Rundc3a – RUN domain-containing protein 3A, Rattus norvegicus

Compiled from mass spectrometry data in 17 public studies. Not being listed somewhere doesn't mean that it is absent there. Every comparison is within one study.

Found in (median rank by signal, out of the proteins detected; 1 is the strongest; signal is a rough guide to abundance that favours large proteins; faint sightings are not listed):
• INS-1E cells [#2100 of 10000 (1 study)]
• neurointermediate lobe of pituitary [#1900 of 7400 (2 studies, 1800 to 1900)]
• medial prefrontal cortex [#1800 of 4500 (1 study)]
• cultured neuronal cells [#2600 of 6300 (1 study)]
• hippocampus [#2600 of 5600 (5 studies, 2000 to 3700)]
• medial amygdala [#2500 of 4500 (1 study)]
• spinal cord [#3300 of 6700 (2 studies, 2300 to 4200)]
• frontal cortex [#3500 of 6700 (1 study)]
• cortical neurons [#3100 of 4700 (1 study)]
• nucleus accumbens [#3500 of 5900 (2 studies, 2300 to 4700)]

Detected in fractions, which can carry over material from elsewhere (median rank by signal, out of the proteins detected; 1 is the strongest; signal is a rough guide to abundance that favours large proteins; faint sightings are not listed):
• INS-1E cells, nucleus [#1100 of 9300 (1 study)]
• INS-1E cells, membranes [#1700 of 9300 (1 study)]

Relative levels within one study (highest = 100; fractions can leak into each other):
• fractions of INS-1E cells: nucleus 100, membranes 36, whole 29, cytoplasm 18

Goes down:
• thapsigargin 200 nM (16 h) vs untreated, in rat INS-1E insulinoma cells: 1.4-fold (n=2)
• thapsigargin 200 nM (24 h) vs untreated, in rat INS-1E insulinoma cells: 1.5-fold (n=2)

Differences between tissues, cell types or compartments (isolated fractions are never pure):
• synaptic vesicle fraction vs synaptosome fraction, in Rattus norvegicus brain: 2.2-fold higher (n=3)
• cytoplasm vs total lysate, in Rattus norvegicus INS-1E cells: 2-fold lower (n=3)
• nucleus vs total lysate, in Rattus norvegicus INS-1E cells: 3.2-fold higher (n=3)